# Polyadenylate-binding protein (ZEAMMB73_Zm00001d005276), Zea mays

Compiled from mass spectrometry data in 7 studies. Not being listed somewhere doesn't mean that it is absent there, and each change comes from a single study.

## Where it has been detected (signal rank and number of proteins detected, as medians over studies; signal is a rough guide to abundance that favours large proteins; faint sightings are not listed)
  root; rank 330 of 2200 (3 studies, 200 to 690)
  root (Zea mays with Herbaspirillum seropedicae); rank 300 of 1000 (1 study)
  leaf; rank 1200 of 1700 (1 study)

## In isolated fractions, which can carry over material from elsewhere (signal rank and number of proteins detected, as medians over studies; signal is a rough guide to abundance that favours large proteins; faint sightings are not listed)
  leaf, depleted of abundant proteins; rank 200 of 2100 (1 study)
  root, soluble fraction; rank 260 of 1100 (1 study)